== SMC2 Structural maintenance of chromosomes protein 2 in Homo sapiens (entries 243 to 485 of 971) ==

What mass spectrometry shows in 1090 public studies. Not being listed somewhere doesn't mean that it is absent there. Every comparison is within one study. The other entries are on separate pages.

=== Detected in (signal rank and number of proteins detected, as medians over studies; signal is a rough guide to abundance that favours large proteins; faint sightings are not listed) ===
  CD4+ T cells | no. 1000 of 7700 (3 studies, 490 to 1900)
  soleus muscle | no. 910 of 5800 (1 study)
  hTERT RPE-1 cells | no. 1000 of 7100 (3 studies, 130 to 1200)
  B-ALL cells | no. 510 of 1800 (1 study)
  lymphoma cell lines | no. 1200 of 9100 (1 study)
  OCI cells | no. 650 of 2900 (1 study)
  THP-1 cells (Homo sapiens with Semliki Forest virus) | no. 860 of 4900 (1 study)
  SK-MEL-147 cells | no. 1100 of 8000 (1 study)
  DKFZ-BT40 cells | no. 930 of 5600 (1 study)
  THP-1 cells | no. 850 of 4800 (16 studies, middle half 570 to 1200)
  HEK293T cells (Homo sapiens with Human immunodeficiency virus 1) | no. 370 of 890 (1 study)
  NCI-H1975 cells | no. 920 of 5500 (2 studies, 900 to 940)
  MNT-1 cells | no. 940 of 5800 (2 studies, 460 to 1400)
  EA.hy926 cells | no. 1100 of 7900 (2 studies, 720 to 1500)
  MO3.13 cells | no. 560 of 2000 (3 studies, 460 to 1300)
  A431/CCKBR cells | no. 740 of 3500 (1 study)
  A375 cells | no. 950 of 5800 (15 studies, middle half 650 to 1200)
  RH36 cells | no. 820 of 4300 (1 study)
  JSQ-3 cells | no. 720 of 3300 (1 study)
  HEK293T cells (Homo sapiens with Human immunodeficiency virus 2) | no. 360 of 820 (1 study)
  LS174T cells | no. 870 of 4700 (2 studies, 730 to 1000)
  RPTEC/TERT1 cells | no. 730 of 3300 (2 studies, 600 to 860)
  MM.1S cells | no. 950 of 5600 (8 studies, middle half 610 to 1500)
  SK-OV-3 cells | no. 840 of 4400 (4 studies, 530 to 1500)
  LM3 cells | no. 940 of 5300 (1 study)
  A2780 cells | no. 1100 of 7300 (3 studies, 1000 to 1400)
  HL-60 cells | no. 960 of 5400 (5 studies, 280 to 2800)
  HFE cells | no. 540 of 1700 (1 study)
  3D bone model | no. 760 of 3300 (1 study)
  HCT-15 cells | no. 970 of 5400 (1 study)
  ARPE-19 cells | no. 1100 of 6600 (2 studies, 450 to 1700)
  ACH-3P cells | no. 680 of 2600 (1 study)
  foreskin fibroblasts | no. 930 of 4900 (2 studies, 180 to 1700)
  SiHa cells (Homo sapiens with Human papillomavirus type 16) | no. 840 of 3900 (1 study)
  HBEC3-KT cells | no. 920 of 4600 (1 study)
  low-density neutrophils | no. 770 of 3200 (1 study)
  iPSC-derived podocytes | no. 800 of 3400 (1 study)
  AMO-1 cells | no. 860 of 3900 (2 studies, 220 to 1500)
  telencephalic organoids | no. 1000 of 5900 (1 study)
  NLF cells | no. 820 of 3600 (1 study)
  H1299 cells | no. 1200 of 7300 (3 studies, 680 to 2200)
  MelJuSo cells | no. 980 of 5000 (2 studies, 810 to 1200)
  induced pluripotent stem cells | no. 1200 of 7000 (20 studies, middle half 700 to 1300)
  induced regulatory T cells | no. 820 of 3500 (1 study)
  NCI-H23 cells | no. 1000 of 5400 (2 studies, 690 to 1400)
  iPSC-derived cardiomyocytes | no. 1100 of 6400 (4 studies, 480 to 2300)
  SW1710 cells | no. 710 of 2500 (1 study)
  tumor pericytes | no. 1100 of 5600 (1 study)
  HEK293 Flp-In cells | no. 1300 of 8400 (1 study)
  cancer-associated fibroblasts | no. 1200 of 6700 (2 studies, 640 to 1700)
  MIA PaCa-2 cells | no. 1000 of 5200 (11 studies, middle half 790 to 1400)
  BT-474 cells | no. 1100 of 5800 (4 studies, 610 to 1800)
  IGROV1 cells | no. 1000 of 5200 (1 study)
  JHOC-5 cells | no. 1200 of 6900 (2 studies, 540 to 1900)
  epithelial cells | no. 780 of 2900 (1 study)
  ES-2 cells | no. 1000 of 4800 (1 study)
  EOL-1 cells | no. 1100 of 5900 (1 study)
  KM12 cells | no. 1100 of 5500 (2 studies, 310 to 1900)
  K562 cells | no. 1100 of 5900 (23 studies, middle half 740 to 1400)
  BT40 cells | no. 1000 of 4600 (1 study)
  ChiPS4 cells | no. 910 of 3900 (1 study)
  iPSC-derived cardioids | no. 1000 of 4600 (1 study)
  786-O cells | no. 590 of 1600 (3 studies, 120 to 740)
  PLB-985 cells | no. 1100 of 5900 (1 study)
  MCF10A cells | no. 1100 of 6000 (8 studies, middle half 880 to 1600)
  MFM223 and MDA-MB-231 cells | no. 1200 of 6900 (1 study)
  melanoma | no. 1300 of 7400 (2 studies, 1100 to 1500)
  HD-MB03 cells | no. 990 of 4300 (2 studies, 730 to 1200)
  CD4+ CAR-T cells | no. 1100 of 5100 (1 study)
  Huh7 cells | no. 1300 of 7000 (12 studies, middle half 790 to 1900)
  placenta barrier model | no. 1300 of 7000 (1 study)
  LPS141 cells | no. 1200 of 6600 (1 study)
  NT2 cells | no. 1200 of 6100 (2 studies, 1100 to 1300)
  HPAF-II cells | no. 1100 of 4900 (1 study)
  MCF-7 cells | no. 1000 of 4600 (31 studies, middle half 690 to 1500)
  NB4 cells | no. 1100 of 4900 (2 studies, 700 to 1400)
  OVCAR-8 cells | no. 1200 of 6000 (3 studies, 430 to 1500)
  pericytes (Homo sapiens with Human immunodeficiency virus 1 with Severe acute respiratory syndrome coronavirus 2) | no. 1200 of 6500 (1 study)
  Merkel cell carcinoma xenograft tumor (Homo sapiens with Mus musculus) | no. 1600 of 11000 (1 study)
  22Rv1 cells | no. 1100 of 5100 (8 studies, middle half 690 to 1300)
  SF188 cells | no. 810 of 2800 (1 study)
  THP-1 macrophages | no. 1100 of 5200 (6 studies, 260 to 3800)
  colorectal cancer organoids | no. 1200 of 6200 (3 studies, 240 to 3200)
  BEAS-2B cells | no. 1100 of 5100 (2 studies, 980 to 1300)
  SW1463 cells | no. 1500 of 8600 (1 study)
  Panc-1 cells | no. 1200 of 5600 (8 studies, middle half 1000 to 1300)
  ACHN cells | no. 930 of 3400 (1 study)
  SUP-T1 cells | no. 830 of 2700 (2 studies, 590 to 1100)
  DKFZ-BT66 cells | no. 1200 of 5700 (1 study)
  neural stem cells | no. 1500 of 8400 (2 studies, 1400 to 1500)
  H4 cells | no. 1100 of 5100 (1 study)
  pericytes (Homo sapiens with Severe acute respiratory syndrome coronavirus 2) | no. 1300 of 6500 (1 study)
  pericytes | no. 1300 of 6500 (1 study)
  PSN1 cells | no. 1500 of 8900 (1 study)
  RPE1 cells | no. 1000 of 3800 (4 studies, 740 to 1200)
  low-grade serous ovarian carcinoma cell lines | no. 1200 of 5500 (1 study)
  HCT116 cells | no. 1200 of 5400 (31 studies, middle half 930 to 1700)
  OMM2.3 cells | no. 930 of 3300 (1 study)
  NUGC cells | no. 770 of 2200 (1 study)
  trophectoderm-like cells | no. 1500 of 8600 (1 study)
  451Lu cells | no. 1000 of 4000 (1 study)
  Calu-3 cells | no. 1400 of 7400 (2 studies, 910 to 1900)
  NBL-S cells | no. 1000 of 3900 (1 study)
  RERF-LC-KJ cells | no. 930 of 3300 (1 study)
  A431 cells | no. 1300 of 6200 (4 studies, 1300 to 2200)
  Calu-3 cells (Homo sapiens with Severe acute respiratory syndrome coronavirus 2) | no. 1400 of 7400 (4 studies, 260 to 2200)
  T cells | no. 1000 of 3900 (6 studies, 360 to 2100)
  HPAC cells | no. 810 of 2400 (3 studies, 430 to 1300)
  neural stem cell spheroids | no. 860 of 2600 (1 study)
  ventricular zone | no. 840 of 2600 (1 study)
  UPMD2 cells | no. 940 of 3200 (1 study)
  LUHMES cells | no. 1100 of 4700 (2 studies, 1000 to 1300)
  prostate cancer cells | no. 1400 of 7100 (3 studies, 360 to 2000)
  SK-MEL-2 cells | no. 1400 of 6600 (1 study)
  Caki-1 cells | no. 880 of 2800 (2 studies, 810 to 960)
  NCI-H2030 cells | no. 1300 of 5600 (2 studies, 1200 to 1400)
  DU145 cells | no. 1300 of 6200 (2 studies, 1100 to 1600)
  MV4-11 cells | no. 1400 of 6300 (6 studies, 610 to 1800)
  OVCAR-3 cells | no. 1500 of 7300 (3 studies, 1200 to 1500)
  neural progenitor cells | no. 1400 of 6500 (4 studies, 880 to 1700)
  PC-3 and PC-3M cells | no. 880 of 2600 (1 study)
  HFFF2 cells | no. 1400 of 6700 (1 study)
  fibroblasts | no. 1300 of 5700 (6 studies, 380 to 2800)
  BE(2)-C cells | no. 1300 of 5400 (2 studies, 530 to 2000)
  MKN cells | no. 830 of 2200 (1 study)
  OV231 cells | no. 1500 of 7200 (1 study)
  PL45 cells | no. 880 of 2500 (1 study)
  UMRC-2 cells | no. 870 of 2400 (1 study)
  trophoblast stem cells | no. 1300 of 5200 (2 studies, 720 to 1900)
  LNCaP cells | no. 1300 of 5000 (6 studies, 400 to 2400)
  T47D cells | no. 1200 of 4300 (8 studies, middle half 320 to 1400)
  peripheral blood AML blasts | no. 1300 of 5500 (1 study)
  pelvis | no. 1300 of 5400 (1 study)
  hematopoietic stem cells | no. 1100 of 3500 (1 study)
  PEO1 cells | no. 1400 of 6300 (1 study)
  ME-1 cells | no. 1400 of 5800 (1 study)
  glioblastoma cells | no. 1500 of 6400 (5 studies, 180 to 4100)
  liver sinusoidal endothelial cells | no. 1500 of 6800 (1 study)
  teratoma | no. 1100 of 3400 (1 study)
  peripheral blood leukemia cells | no. 1400 of 5600 (3 studies, 1200 to 1700)
  colon organoids | no. 1400 of 5400 (2 studies, 590 to 2100)
  HMC3 cells | no. 1700 of 8100 (2 studies, 1400 to 1900)
  kidney tubular epithelial cells | no. 1800 of 9200 (1 study)
  N/TERT keratinocytes | no. 1300 of 4700 (1 study)
  reticulocytes | no. 640 of 1200 (1 study)
  dermal fibroblasts | no. 1300 of 5000 (7 studies, 820 to 3200)
  OPM-2 cells | no. 1700 of 8100 (1 study)
  HK-2 cells | no. 1300 of 4600 (2 studies, 1100 to 1500)
  A375R cells | no. 1400 of 5600 (1 study)
  differentiated neural progenitor cells | no. 1500 of 5900 (1 study)
  SK-BR-3 cells | no. 1400 of 5600 (3 studies, 420 to 2700)
  PC-3 cells | no. 1500 of 5800 (10 studies, middle half 1000 to 2100)
  NCI-H838 cells | no. 1100 of 3100 (1 study)
  vertebra | no. 1500 of 5700 (1 study)
  N/TERT-1 keratinocytes | no. 1600 of 6900 (1 study)
  NCI-H660 cells | no. 1900 of 9500 (1 study)
  VCaP cells | no. 1500 of 6300 (2 studies, 1100 to 2000)
  VL-17A cells | no. 1500 of 6100 (1 study)
  intrahepatic cholangiocarcinoma cell lines | no. 1000 of 2700 (1 study)
  iPSC-derived cardiomyocyte differentiation culture | no. 1300 of 4400 (1 study)
  BeWo b30 cells | no. 1200 of 4000 (1 study)
  HFF-1 cells (Homo sapiens with Human betaherpesvirus 5) | no. 1400 of 5100 (1 study)
  EGI-1 cells | no. 1500 of 5800 (1 study)
  HT-29 cells | no. 1700 of 7500 (5 studies, 82 to 1900)
  breast | no. 1500 of 5900 (1 study)
  U-87 MG cells | no. 1700 of 7400 (3 studies, 800 to 2300)
  prostate tumor orthograft (Homo sapiens with Mus musculus) | no. 1100 of 3000 (1 study)
  HCC1937 cells | no. 1300 of 4100 (1 study)
  NIH:OVCAR-3 cells | no. 1400 of 4900 (1 study)
  brain microvascular endothelial cells | no. 1400 of 4900 (5 studies, 980 to 2400)
  LP-1 cells | no. 1800 of 8100 (1 study)
  H1688 cells | no. 940 of 2200 (1 study)
  Hs 766T cells | no. 1000 of 2400 (2 studies, 900 to 1100)
  iPSC-derived microglia | no. 1700 of 6700 (2 studies, 710 to 2600)
  iPSC-derived myoblasts | no. 1600 of 5700 (1 study)
  H460 cells | no. 1400 of 4800 (2 studies, 1200 to 1700)
  lung microvascular endothelial cells | no. 1400 of 4600 (1 study)
  143B cells | no. 1400 of 4500 (1 study)
  tumor | no. 1700 of 6200 (1 study)
  podocytes | no. 1100 of 2700 (2 studies, 920 to 1200)
  glioblastoma stem cells | no. 1200 of 3400 (1 study)
  HMEC-1 cells | no. 1200 of 3300 (1 study)
  OMM2.5 cells | no. 1200 of 3400 (1 study)
  H1792 cells | no. 1100 of 2900 (1 study)
  pancreatic cancer cells | no. 1700 of 6300 (3 studies, 1400 to 1900)
  SW48 cells | no. 1200 of 3400 (1 study)
  Huh7 xenograft tumor (Homo sapiens with Mus musculus) | no. 1400 of 4400 (1 study)
  Caki-2 cells | no. 1200 of 3300 (1 study)
  triple-negative breast cancer cells | no. 1000 of 2300 (1 study)
  lentoid bodies | no. 2000 of 8700 (1 study)
  fibroblasts (Homo sapiens with Human betaherpesvirus 5) | no. 1800 of 6900 (1 study)
  pelvis bone marrow | no. 1600 of 5500 (1 study)
  AML cells | no. 1600 of 5800 (4 studies, 130 to 2700)
  pancreatic duct-like organoids | no. 1500 of 5000 (2 studies, 1200 to 1800)
  MRC-5 cells | no. 1500 of 4700 (2 studies, 680 to 2300)
  SUIT-2 cells | no. 1000 of 2300 (2 studies, 940 to 1100)
  MDA-MB-435 cells | no. 970 of 2000 (1 study)
  HepAD38 cells | no. 1400 of 4400 (1 study)
  SK-N-BE(2)-C cells | no. 1500 of 4700 (1 study)
  skin-derived mast cells | no. 1400 of 4100 (1 study)
  keratinocytes | no. 1500 of 4200 (4 studies, 470 to 2400)
  colorectal tumor | no. 2000 of 8000 (2 studies, 490 to 3600)
  double-positive cells | no. 1700 of 5800 (1 study)
  blood | no. 1300 of 3400 (1 study)
  HMy2.C1R cells | no. 2000 of 7700 (1 study)
  UPMM3 cells | no. 1300 of 3200 (1 study)
  bone marrow leukemic blasts | no. 1100 of 2200 (1 study)
  brainstem organoids | no. 1300 of 3000 (1 study)
  CD34+ bone marrow cells | no. 1500 of 4100 (1 study)
  WM-266-4 cells | no. 1100 of 2500 (1 study)
  H226 cells | no. 1300 of 3100 (1 study)
  vertebra bone marrow | no. 1700 of 5400 (1 study)
  brain organoids (Homo sapiens with Oropouche virus) | no. 1700 of 5200 (1 study)
  cerebral organoids | no. 1700 of 5400 (7 studies, 820 to 3100)
  CHLA-266 cells | no. 1200 of 2700 (1 study)
  HGEK-16 gingival keratinocytes | no. 1300 of 3100 (1 study)
  HUVEC | no. 2000 of 7500 (4 studies, 1000 to 2900)
  LN-18 cells | no. 1100 of 2300 (1 study)
  H441 cells | no. 2100 of 7600 (3 studies, 2000 to 2100)
  OVSAHO cells | no. 1700 of 5000 (1 study)
  glioma stem cells | no. 2000 of 7000 (3 studies, 1200 to 2600)
  mobilized peripheral blood CD34+ cells | no. 2200 of 8300 (1 study)
  HGEK-16 gingival keratinocytes (Homo sapiens with Aggregatibacter aphrophilus with Aggregatibacter actinomycetemcomitans) | no. 1400 of 3300 (1 study)
  aortic smooth muscle cells | no. 1800 of 5300 (1 study)
  acute myeloid leukemia cells | no. 1600 of 4300 (1 study)
  brain endothelial cells | no. 2200 of 8500 (1 study)
  iPSC-derived midbrain progenitor cells | no. 2000 of 6700 (1 study)
  HPDE cells | no. 1200 of 2500 (1 study)
  HepG2 cells | no. 2000 of 6700 (17 studies, middle half 1300 to 2200)
  enteroids | no. 2000 of 6300 (1 study)
  HSC-6 cells | no. 1400 of 3200 (1 study)
  induced neurons | no. 2100 of 6700 (4 studies, 1500 to 3000)
  pluripotent stem cells | no. 1900 of 5600 (1 study)
  proximal tubular epithelial cells | no. 2000 of 6400 (1 study)
  IMR-90 cells | no. 2200 of 7500 (1 study)
  Capan-2 cells | no. 1300 of 2400 (3 studies, 840 to 1400)
  QH cells | no. 1500 of 3500 (1 study)
  skeletal muscle fibers | no. 1400 of 2800 (2 studies, 860 to 1900)
  ECRF24 cells | no. 1500 of 3300 (1 study)
  HGEK-16 gingival keratinocytes (Homo sapiens with Aggregatibacter aphrophilus) | no. 1500 of 3300 (1 study)
  skull | no. 1700 of 4200 (2 studies, 1300 to 2000)
  KURAMOCHI cells | no. 1800 of 5100 (1 study)
  KM12SM cells | no. 2100 of 6700 (1 study)